COL1A1, Collagen type I alpha 1 chain in Equus caballus

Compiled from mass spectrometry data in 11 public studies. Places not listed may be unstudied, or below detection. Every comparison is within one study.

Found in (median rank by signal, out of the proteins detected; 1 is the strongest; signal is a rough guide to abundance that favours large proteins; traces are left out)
  common digital extensor tendon | no. 15 of 3800 (1 study)
  deep digital flexor tendon | no. 18 of 3900 (1 study)
  superficial digital flexor tendon | no. 36 of 4600 (1 study)
  myofibroblasts | no. 32 of 3200 (1 study)
  dental pulp | no. 30 of 880 (1 study)
  articular cartilage | no. 100 of 3000 (1 study)
  blood serum | no. 24 of 66 (1 study)
  endometrium | no. 270 of 2000 (1 study)
  synovial fluid | no. 280 of 670 (1 study)
  left atrium | no. 770 of 2800 (2 studies, 690 to 840)
  right atrium | no. 920 of 3000 (1 study)
  left ventricle | no. 1600 of 2700 (1 study)

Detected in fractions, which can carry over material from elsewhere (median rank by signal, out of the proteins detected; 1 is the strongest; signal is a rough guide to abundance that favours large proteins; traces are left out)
  superficial digital flexor tendon, interfascicular matrix | no. 1 of 370 (1 study)
  superficial digital flexor tendon, fascicles | no. 1 of 230 (1 study)
  myofibroblasts, culture medium | no. 2 of 610 (1 study)
  co-culture, culture medium | no. 2 of 600 (1 study)
  endometrial mesenchymal stem cells, culture medium | no. 3 of 230 (1 study)
  blood plasma, depleted of abundant proteins | no. 280 of 930 (1 study)

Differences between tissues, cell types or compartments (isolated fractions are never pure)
  superficial digital flexor tendon vs common digital extensor tendon — Equus caballus — 2.7x lower (n=19)